**anon-WO0118547.398 (LD45254p) in Drosophila melanogaster**

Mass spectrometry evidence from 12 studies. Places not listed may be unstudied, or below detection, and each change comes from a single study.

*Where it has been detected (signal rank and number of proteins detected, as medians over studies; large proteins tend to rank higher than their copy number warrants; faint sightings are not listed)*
S2 cells (Drosophila melanogaster with Cricket paralysis virus); #180 of 1400 (1 study)
S2 cells; #230 of 1400 (1 study)
embryo; #460 of 1600 (1 study)
head; #1300 of 5100 (2 studies, 1100 to 1500)
larva; #1400 of 5100 (2 studies)
whole body; #1300 of 4300 (2 studies, 1000 to 1600)
testis; #1500 of 5700 (1 study)
prepupa; #1800 of 6900 (1 study)
flight muscle; #1500 of 2200 (1 study)

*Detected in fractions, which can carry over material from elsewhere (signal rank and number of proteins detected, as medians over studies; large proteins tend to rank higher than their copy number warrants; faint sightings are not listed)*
L2-4 cells, chromatin; #5 of 3400 (1 study)
L2-4 cells, final pellet; #42 of 3300 (1 study)
L2-4 cells, soluble nuclear extract; #200 of 3800 (1 study)
Kc167 cells, nucleus; #360 of 3600 (1 study)
L2-4 cells, cytoplasm; #730 of 3300 (1 study)
L2-4 cells, membranes; #1100 of 3900 (1 study)

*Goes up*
P. entomophila infection (16 h) vs uninfected [dissected guts of adult female Drosophila melanogaster]: 1.6× (n=5)